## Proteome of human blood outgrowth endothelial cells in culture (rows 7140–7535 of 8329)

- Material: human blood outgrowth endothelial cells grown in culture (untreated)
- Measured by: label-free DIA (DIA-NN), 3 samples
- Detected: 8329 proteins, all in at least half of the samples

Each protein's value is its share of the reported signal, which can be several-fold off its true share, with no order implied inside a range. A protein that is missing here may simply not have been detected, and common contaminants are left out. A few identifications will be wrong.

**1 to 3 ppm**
Gene	Protein
ABHD13	Protein ABHD13
ACAD10	Acyl-CoA dehydrogenase family member 10
ADGRA2	Adhesion G protein-coupled receptor A2
ADGRE5	Adhesion G protein-coupled receptor E5
ADSS1	Adenylosuccinate synthetase isozyme 1
AEBP1	Adipocyte enhancer-binding protein 1
AFF1	AF4/FMR2 family member 1
AFMID	Kynurenine formamidase
AJUBA	LIM domain-containing protein ajuba
AKAP11	A-kinase anchor protein 11
ALKBH8	tRNA (carboxymethyluridine(34)-5-O)-methyltransferase ALKBH8
AMD1	S-adenosylmethionine decarboxylase proenzyme
ANAPC10	Anaphase-promoting complex subunit 10
ANGPT1	Angiopoietin-1
ANLN	Anillin
ANTXR1	Anthrax toxin receptor 1
AP1AR	AP-1 complex-associated regulatory protein
APBA2	Amyloid-beta A4 precursor protein-binding family A member 2
APC	Adenomatous polyposis coli protein
APEX2	DNA-(apurinic or apyrimidinic site) endonuclease 2
ARFGEF3	Brefeldin A-inhibited guanine nucleotide-exchange protein 3
ARG2	Arginase-2, mitochondrial
ARHGAP23	Rho GTPase-activating protein 23
ARHGEF40	Rho guanine nucleotide exchange factor 40
ARL5B	ADP-ribosylation factor-like protein 5B
ARMC5	Armadillo repeat-containing protein 5
ARRB2	Beta-arrestin-2
ASPHD2	Aspartate beta-hydroxylase domain-containing protein 2
ATF2	Cyclic AMP-dependent transcription factor ATF-2
ATG14	Beclin 1-associated autophagy-related key regulator
AUH	Methylglutaconyl-CoA hydratase, mitochondrial
BACH1	Transcription regulator protein BACH1
BANP	Protein BANP
BAP1	Ubiquitin carboxyl-terminal hydrolase BAP1
BEND3	BEN domain-containing protein 3
BLOC1S6	Biogenesis of lysosome-related organelles complex 1 subunit 6
BRD7	Bromodomain-containing protein 7
BRD9	Bromodomain-containing protein 9
BTBD19	BTB/POZ domain-containing protein 19
BTN3A3	Butyrophilin subfamily 3 member A3
C2CD2L	Phospholipid transfer protein C2CD2L
C4orf33	UPF0462 protein C4orf33
CABIN1	Calcineurin-binding protein cabin-1
CACHD1	VWFA and cache domain-containing protein 1
CASC3	Protein CASC3
CASTOR1	Cytosolic arginine sensor for mTORC1 subunit 1
CBX8	Chromobox protein homolog 8
CCDC174	Coiled-coil domain-containing protein 174
CCND3	G1/S-specific cyclin-D3
CDA	Cytidine deaminase
CDK2AP1	Cyclin-dependent kinase 2-associated protein 1
CDK5RAP2	CDK5 regulatory subunit-associated protein 2
CENATAC	Centrosomal AT-AC splicing factor
CFAP36	Cilia- and flagella-associated protein 36
CFAP410	Cilia- and flagella-associated protein 410
CHAF1B	Chromatin assembly factor 1 subunit B
CHEK1	Serine/threonine-protein kinase Chk1
CINP	Cyclin-dependent kinase 2-interacting protein
CKS2	Cyclin-dependent kinases regulatory subunit 2
CLCN6	H(+)/Cl(-) exchange transporter 6
CLK2	Dual specificity protein kinase CLK2
CMPK2	UMP-CMP kinase 2, mitochondrial
COP1	E3 ubiquitin-protein ligase COP1
COQ3	Ubiquinone biosynthesis O-methyltransferase, mitochondrial
COQ5	2-methoxy-6-polyprenyl-1,4-benzoquinol methylase, mitochondrial
CPA4	Carboxypeptidase A4
CPEB2	Cytoplasmic polyadenylation element-binding protein 2
CPNE7	Copine-7
CPNE8	Copine-8
CSF1	Macrophage colony-stimulating factor 1
CTNNAL1	Alpha-catulin
CYB5R2	NADH-cytochrome b5 reductase 2
CYB5R4	Cytochrome b5 reductase 4
CYTH3	Cytohesin-3
DBNDD1	Dysbindin domain-containing protein 1
DDX55	ATP-dependent RNA helicase DDX55
DDX59	Probable ATP-dependent RNA helicase DDX59
DDX60L	Probable ATP-dependent RNA helicase DDX60-like
DENND1A	DENN domain-containing protein 1A
DEPDC5	GATOR1 complex protein DEPDC5
DGKE	Diacylglycerol kinase epsilon
DHX34	Probable ATP-dependent RNA helicase DHX34
DIXDC1	Dixin
DLGAP5	Disks large-associated protein 5
DLL4	Delta-like protein 4
DNAJB5	DnaJ homolog subfamily B member 5
DNAJC25	DnaJ homolog subfamily C member 25
DPH7	Diphthine methyltransferase
DUSP14	Dual specificity protein phosphatase 14
DUSP6	Dual specificity protein phosphatase 6
EDEM1	ER degradation-enhancing alpha-mannosidase-like protein 1
EDRF1	Erythroid differentiation-related factor 1
EEF1AKMT2	EEF1A lysine methyltransferase 2
EEF1AKMT4	EEF1A lysine methyltransferase 4
EHBP1L1	EH domain-binding protein 1-like protein 1
EMSY	BRCA2-interacting transcriptional repressor EMSY
ENC1	Ectoderm-neural cortex protein 1
ENTPD6	Ectonucleoside triphosphate diphosphohydrolase 6
EPS8L2	Epidermal growth factor receptor kinase substrate 8-like protein 2
ERN1	Serine/threonine-protein kinase/endoribonuclease IRE1
ERRFI1	ERBB receptor feedback inhibitor 1
ESS2	Splicing factor ESS-2 homolog
ETV3	ETS translocation variant 3
FAM107A	Actin-associated protein FAM107A
FAM111B	Serine protease FAM111B
FAM83D	Protein FAM83D
FBLN7	Fibulin-7
FBRSL1	Fibrosin-1-like protein
FBXL6	F-box/LRR-repeat protein 6
FBXW2	F-box/WD repeat-containing protein 2
FGD6	FYVE, RhoGEF and PH domain-containing protein 6
FGFR1	Fibroblast growth factor receptor 1
FNIP1	Folliculin-interacting protein 1
FRY	Protein furry homolog
FUT4	Alpha-(1,3)-fucosyltransferase 4
GANC	Neutral alpha-glucosidase C
GATA6	Transcription factor GATA-6
GDAP1	Ganglioside-induced differentiation-associated protein 1
GPATCH11	G patch domain-containing protein 11
GRK6	G protein-coupled receptor kinase 6
GSTCD	Glutathione S-transferase C-terminal domain-containing protein
GTF2H2C	General transcription factor IIH subunit 2-like protein
GTF3C6	General transcription factor 3C polypeptide 6
GTPBP8	GTP-binding protein 8
GULP1	PTB domain-containing engulfment adapter protein 1
HAUS3	HAUS augmin-like complex subunit 3
HAUS8	HAUS augmin-like complex subunit 8
HBP1	HMG box-containing protein 1
HIC1	Hypermethylated in cancer 1 protein
HMBOX1	Homeobox-containing protein 1
HMCES	Abasic site processing protein HMCES
HMG20B	SWI/SNF-related matrix-associated actin-dependent regulator of chromatin subfamily E member 1-related
HOXD8	Homeobox protein Hox-D8
HSD17B14	L-fucose dehydrogenase
HSP90AA4P	Putative heat shock protein HSP 90-alpha A4
HUS1	Checkpoint protein HUS1
IBTK	Inhibitor of Bruton tyrosine kinase
IFIT3	Interferon-induced protein with tetratricopeptide repeats 3
IFT172	Intraflagellar transport protein 172 homolog
IGF1	Insulin-like growth factor 1
IGFBP5	Insulin-like growth factor-binding protein 5
IL16	Pro-interleukin-16
IL1RAP	Interleukin-1 receptor accessory protein
INO80	Chromatin-remodeling ATPase INO80
IQGAP3	Ras GTPase-activating-like protein IQGAP3
IRF2	Interferon regulatory factor 2
ITGA1	Integrin alpha-1
ITGA10	Integrin alpha-10
ITGB1BP1	Integrin beta-1-binding protein 1
JMJD1C	Probable JmjC domain-containing histone demethylation protein 2C
JMJD4	2-oxoglutarate and iron-dependent oxygenase JMJD4
JMJD7	Bifunctional peptidase and (3S)-lysyl hydroxylase JMJD7
JOSD2	Josephin-2
JUNB	Transcription factor JunB
KALRN	Kalirin
KAT2A	Histone acetyltransferase KAT2A
KAT8	Histone acetyltransferase KAT8
KBTBD4	Kelch repeat and BTB domain-containing protein 4
KCTD15	BTB/POZ domain-containing protein KCTD15
KDM1B	Lysine-specific histone demethylase 2
KDM5A	Lysine-specific demethylase 5A
KDM8	Bifunctional peptidase and arginyl-hydroxylase JMJD5
KIF14	Kinesin-like protein KIF14
KIF16B	Kinesin-like protein KIF16B
KIF21A	Kinesin-like protein KIF21A
KLF16	Krueppel-like factor 16
KLF3	Krueppel-like factor 3
KLHL7	Kelch-like protein 7
KMT2A	Histone-lysine N-methyltransferase 2A
L3MBTL2	Lethal(3)malignant brain tumor-like protein 2
LDB1	LIM domain-binding protein 1
LEPR	Leptin receptor
LHPP	Phospholysine phosphohistidine inorganic pyrophosphate phosphatase
LIN54	Protein lin-54 homolog
LIN9	Protein lin-9 homolog
LNX2	Ligand of Numb protein X 2
LPIN2	Phosphatidate phosphatase LPIN2
LRRC28	Leucine-rich repeat-containing protein 28
LYPD1	Ly6/PLAUR domain-containing protein 1
LZTS2	Leucine zipper putative tumor suppressor 2
MAF1	Repressor of RNA polymerase III transcription MAF1 homolog
MAGI3	Membrane-associated guanylate kinase, WW and PDZ domain-containing protein 3
MBD4	Methyl-CpG-binding domain protein 4
MBIP	MAP3K12-binding inhibitory protein 1
MBLAC1	Metallo-beta-lactamase domain-containing protein 1
MBTPS1	Membrane-bound transcription factor site-1 protease
MED28	Mediator of RNA polymerase II transcription subunit 28
MED7	Mediator of RNA polymerase II transcription subunit 7
MEF2C	Myocyte-specific enhancer factor 2C
METTL17	Ribosome assembly protein METTL17, mitochondrial
METTL21A	Protein N-lysine methyltransferase METTL21A
METTL2A	tRNA N(3)-cytidine methyltransferase METTL2A
MEX3C	RNA-binding E3 ubiquitin-protein ligase MEX3C
MIER2	Mesoderm induction early response protein 2
MINDY2	Ubiquitin carboxyl-terminal hydrolase MINDY-2
MIS12	Protein MIS12 homolog
MITD1	MIT domain-containing protein 1
MKRN1	E3 ubiquitin-protein ligase makorin-1
MPV17L2	Mpv17-like protein 2
MRAS	Ras-related protein M-Ras
MSL1	Male-specific lethal 1 homolog
MSL3	MSL complex subunit 3
MTERF3	Transcription termination factor 3, mitochondrial
MYRIP	Rab effector MyRIP
NAA80	N-alpha-acetyltransferase 80
NAB2	NGFI-A-binding protein 2
NACC2	Nucleus accumbens-associated protein 2
NBEA	Neurobeachin
NCBP2AS2	Protein NCBP2AS2
NCF1B	Putative neutrophil cytosol factor 1B
NDFIP1	NEDD4 family-interacting protein 1
NECTIN3	Nectin-3
NEK1	Serine/threonine-protein kinase Nek1
NEURL4	Neuralized-like protein 4
NIPA1	Magnesium transporter NIPA1
NLGN2	Neuroligin-2
NLRP2	NACHT, LRR and PYD domains-containing protein 2
NOCT	Nocturnin
NOL12	Nucleolar protein 12
NOSTRIN	Nostrin
NOTCH3	Neurogenic locus notch homolog protein 3
NR2C2	Nuclear receptor subfamily 2 group C member 2
NR3C1	Glucocorticoid receptor
NSD3	Histone-lysine N-methyltransferase NSD3
NSMCE1	Non-structural maintenance of chromosomes element 1 homolog
NSMCE2	E3 SUMO-protein ligase NSE2
NSRP1	Nuclear speckle splicing regulatory protein 1
NSUN6	tRNA (cytosine(72)-C(5))-methyltransferase NSUN6
OBI1	ORC ubiquitin ligase 1
OGFOD2	2-oxoglutarate and iron-dependent oxygenase domain-containing protein 2
ORC1	Origin recognition complex subunit 1
ORC5	Origin recognition complex subunit 5
OSBP2	Oxysterol-binding protein 2
OSGEPL1	tRNA N6-adenosine threonylcarbamoyltransferase, mitochondrial
PABIR1	PPP2R1A-PPP2R2A-interacting phosphatase regulator 1
PANX1	Pannexin-1
PAXIP1	PAX-interacting protein 1
PCDHB15	Protocadherin beta-15
PCDHGB4/PCDHGB5	Protocadherin gamma-B4
PCDHGB5	Protocadherin gamma-B5
PCMTD2	Protein-L-isoaspartate O-methyltransferase domain-containing protein 2
PDE4A/PDE4B/PDE4D	3',5'-cyclic-AMP phosphodiesterase 4A
PDSS1	All trans-polyprenyl-diphosphate synthase PDSS1
PECR	Peroxisomal trans-2-enoyl-CoA reductase
PEX10	Peroxisome biogenesis factor 10
PHC3	Polyhomeotic-like protein 3
PHF8	Histone lysine demethylase PHF8
PIAS2	E3 SUMO-protein ligase PIAS2
PIGH	Phosphatidylinositol N-acetylglucosaminyltransferase subunit H
PIGQ	Phosphatidylinositol N-acetylglucosaminyltransferase subunit Q
PLAAT3	Phospholipase A and acyltransferase 3
PLCL1	Inactive phospholipase C-like protein 1
PLEKHA8	Pleckstrin homology domain-containing family A member 8
PLEKHB2	Pleckstrin homology domain-containing family B member 2
PMF1	Polyamine-modulated factor 1
PMS1	PMS1 protein homolog 1
POLD4	DNA polymerase delta subunit 4
POLI	DNA polymerase iota
POLR3H	DNA-directed RNA polymerase III subunit RPC8
POT1	Protection of telomeres protein 1
PPP1R3E	Protein phosphatase 1 regulatory subunit 3E
PRDM10	PR domain zinc finger protein 10
PRICKLE1	Prickle-like protein 1
PRKG1	cGMP-dependent protein kinase 1
PRKRIP1	PRKR-interacting protein 1
PROSER1	Proline and serine-rich protein 1
PSEN2	Presenilin-2
PTCD1	Pentatricopeptide repeat-containing protein 1, mitochondrial
PUSL1	tRNA pseudouridine synthase-like 1
PWWP3A	PWWP domain-containing DNA repair factor 3A
RAB11FIP1	Rab11 family-interacting protein 1
RAD51	DNA repair protein RAD51 homolog 1
RAD9A	Cell cycle checkpoint control protein RAD9A
RAVER2	Ribonucleoprotein PTB-binding 2
RBL2	Retinoblastoma-like protein 2
RCCD1	RCC1 domain-containing protein 1
RECQL5	ATP-dependent DNA helicase Q5
REPIN1	DNA-binding protein REPIN1
REST	RE1-silencing transcription factor
REXO1	RNA exonuclease 1 homolog
RFTN2	Raftlin-2
RLIM	E3 ubiquitin-protein ligase RLIM
RNF10	E3 ubiquitin-protein ligase RNF10
RNF220	E3 ubiquitin-protein ligase RNF220
RNF5	E3 ubiquitin-protein ligase RNF5
ROGDI	Protein rogdi homolog
RPAIN	RPA-interacting protein
RPUSD4	Pseudouridylate synthase RPUSD4, mitochondrial
RSBN1	Lysine-specific demethylase 9
RTL10	Protein Bop
RYBP	RING1 and YY1-binding protein
SAP30	Histone deacetylase complex subunit SAP30
SAP30L	Histone deacetylase complex subunit SAP30L
SARM1	NAD(+) hydrolase SARM1
SCAI	Protein SCAI
SCARA3	Scavenger receptor class A member 3
SDC1	Syndecan-1
SEMA3A	Semaphorin-3A
SENP2	Sentrin-specific protease 2
SESN3	Sestrin-3
SETD1B	Histone-lysine N-methyltransferase SETD1B
SFT2D2	Vesicle transport protein SFT2B
SGK3	Serine/threonine-protein kinase Sgk3
SH3BP2	SH3 domain-binding protein 2
SHB	SH2 domain-containing adapter protein B
SIK2	Serine/threonine-protein kinase SIK2
SIKE1	Suppressor of IKBKE 1
SLBP	Histone RNA hairpin-binding protein
SLC12A6	Solute carrier family 12 member 6
SLC25A40	Mitochondrial glutathione transporter SLC25A40
SLC7A2	Cationic amino acid transporter 2
SLFN13/SLFN11	Schlafen family member 13
SLU7	Pre-mRNA-splicing factor SLU7
SMC1B	Structural maintenance of chromosomes protein 1B
SMCR8	Guanine nucleotide exchange protein SMCR8
SNX21	Sorting nexin-21
SNX25	Sorting nexin-25
SORBS1	Sorbin and SH3 domain-containing protein 1
SOS2	Son of sevenless homolog 2
SPATA2L	Spermatogenesis-associated protein 2-like protein
SPC25	Kinetochore protein Spc25
SPNS2	Sphingosine-1-phosphate transporter SPNS2
STARD3	StAR-related lipid transfer protein 3
STARD5	StAR-related lipid transfer protein 5
STBD1	Starch-binding domain-containing protein 1
STIM2	Stromal interaction molecule 2
STK32C	Serine/threonine-protein kinase 32C
STRIP2	Striatin-interacting protein 2
SUDS3	Sin3 histone deacetylase corepressor complex component SDS3
SURF2	Surfeit locus protein 2
SZT2	KICSTOR complex protein SZT2
TAPT1	Transmembrane anterior posterior transformation protein 1 homolog
TBC1D16	TBC1 domain family member 16
TCF7L1	Transcription factor 7-like 1
TCIM	Transcriptional and immune response regulator
TCP11L2	T-complex protein 11-like protein 2
TEAD1	Transcriptional enhancer factor TEF-1
TENT2	Poly(A) RNA polymerase GLD2
TEPSIN	AP-4 complex accessory subunit Tepsin
TFPT	TCF3 fusion partner
TLK2	Serine/threonine-protein kinase tousled-like 2
TMEM106A	Transmembrane protein 106A
TMEM260	Protein O-mannosyl-transferase TMEM260
TMEM38B	Trimeric intracellular cation channel type B
TNFRSF10A	Tumor necrosis factor receptor superfamily member 10A
TNFRSF1B	Tumor necrosis factor receptor superfamily member 1B
TNFSF4	Tumor necrosis factor ligand superfamily member 4
TPPP3	Tubulin polymerization-promoting protein family member 3
TRIM41	E3 ubiquitin-protein ligase TRIM41
TRNAU1AP	tRNA selenocysteine 1-associated protein 1
TSEN2	tRNA-splicing endonuclease subunit Sen2
TSPAN5	Tetraspanin-5
TTC39B	Tetratricopeptide repeat protein 39B
TUT1	Speckle targeted PIP5K1A-regulated poly(A) polymerase
TXNL4B	Thioredoxin-like protein 4B
UBE2S	Ubiquitin-conjugating enzyme E2 S
UBE2T	Ubiquitin-conjugating enzyme E2 T
UBL3	Ubiquitin-like protein 3
UBXN2A	UBX domain-containing protein 2A
UBXN8	UBX domain-containing protein 8
UIMC1	BRCA1-A complex subunit RAP80
ULBP3	UL16-binding protein 3
UNC93B1	Protein unc-93 homolog B1
UNK	RING finger protein unkempt homolog
USP36	Ubiquitin carboxyl-terminal hydrolase 36
USP38	Ubiquitin carboxyl-terminal hydrolase 38
USP46	Ubiquitin carboxyl-terminal hydrolase 46
VEZF1	Vascular endothelial zinc finger 1
WDCP	WD repeat and coiled-coil-containing protein
WDR83	WD repeat domain-containing protein 83
WDR89	WD repeat-containing protein 89
WRAP73	WD repeat-containing protein WRAP73
XPR1	Solute carrier family 53 member 1
YDJC	Carbohydrate deacetylase
ZBED1	E3 SUMO-protein ligase ZBED1
ZBTB2	Zinc finger and BTB domain-containing protein 2
ZBTB33	Transcriptional regulator Kaiso
ZC3H10	Zinc finger CCCH domain-containing protein 10
ZCCHC9	Zinc finger CCHC domain-containing protein 9
ZDHHC4	Palmitoyltransferase ZDHHC4
ZEB2	Zinc finger E-box-binding homeobox 2
ZFAND3	AN1-type zinc finger protein 3
ZNF24	Zinc finger protein 24
ZNF281	Zinc finger protein 281
ZNF316	Zinc finger protein 316
ZNF444	Zinc finger protein 444
ZNF451	E3 SUMO-protein ligase ZNF451
ZNF521	Zinc finger protein 521
ZNF592	Zinc finger protein 592
ZNF627	Zinc finger protein 627
ZNF644	Zinc finger protein 644
ZNF740	Zinc finger protein 740
ZNF787	Zinc finger protein 787
ZNG1A	Zinc-regulated GTPase metalloprotein activator 1A
ZNRF1	E3 ubiquitin-protein ligase ZNRF1
ZSCAN18	Zinc finger and SCAN domain-containing protein 18